**Ss18l1 (Calcium-responsive transactivator) in Mus musculus [Q8BW22]**

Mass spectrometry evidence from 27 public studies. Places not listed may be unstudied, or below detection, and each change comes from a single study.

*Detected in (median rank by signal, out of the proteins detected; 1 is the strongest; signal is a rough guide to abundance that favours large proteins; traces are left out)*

- embryonic cerebral cortex	rank 2200 of 5300 (1 study)
- dentate gyrus granule cell layer	rank 1900 of 3700 (1 study)
- mammary xenograft tumor (Homo sapiens with Mus musculus)	rank 2800 of 8100 (1 study)
- retina	rank 2800 of 6100 (2 studies, 1500 to 4100)
- cortical neurons	rank 3000 of 6000 (5 studies, 2700 to 4100)
- striatum	rank 3100 of 6100 (2 studies, 2200 to 3900)
- cortical neurons (Mus musculus with West Nile virus)	rank 3300 of 4800 (1 study)
- cerebral cortex	rank 4000 of 6800 (3 studies, 3400 to 5700)
- astrocytes	rank 3800 of 6100 (1 study)
- primary neurons	rank 6200 of 9200 (1 study)
- brain	rank 6300 of 9400 (3 studies, 2100 to 6800)

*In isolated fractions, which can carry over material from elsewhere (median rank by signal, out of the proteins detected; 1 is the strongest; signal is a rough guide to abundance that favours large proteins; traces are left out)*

- cortical neuron soma, soma	rank 1400 of 5800 (1 study)

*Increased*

- tirapazamine-resistant subline (kept in 5 µM tirapazamine) vs parental line — mouse MH22a hepatoma cells — 1.6× (n=3)
- E15.5 vs E14 — neocortex lysate of CD-1 mice — 2.4× (n=3)

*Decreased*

- NMDA-induced chemical LTD vs untreated — primary cortical neurons cultured from E16.5 C57BL/6 mouse embryos — 1.4× (n=4)
- 24 h 2D culture of primary hepatocytes vs whole liver — primary hepatocytes isolated from liver of adult male C57BL/6NTac mice and 2D-cultured vs liver of adult male C57BL/6NTac mice — quantified only in Liver (n=8)
- early diplotene vs late pachytene spermatocytes — sorted male germ cells from mouse testis — quantified only in Late pachytene (n=3)

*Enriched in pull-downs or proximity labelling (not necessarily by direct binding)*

- APEX2-CDK3 proximity labeling vs control AAV — biotin-phenol proximity-labeled streptavidin pull-downs from AAV-infected primary mouse cortical neurons — 5.3× (n=3)
- PSD95-TurboID in stratum oriens vs control TurboID — biotinylated proteins captured from hippocampal CA1 of mice — 3.3× (n=4)
- PSD95-TurboID in stratum radiatum vs control TurboID — biotinylated proteins captured from hippocampal CA1 of mice — 3× (n=4)

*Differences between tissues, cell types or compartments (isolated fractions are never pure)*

- dentate gyrus granule cells vs CA pyramidal cells — Mus musculus — 2.2× higher (n=2)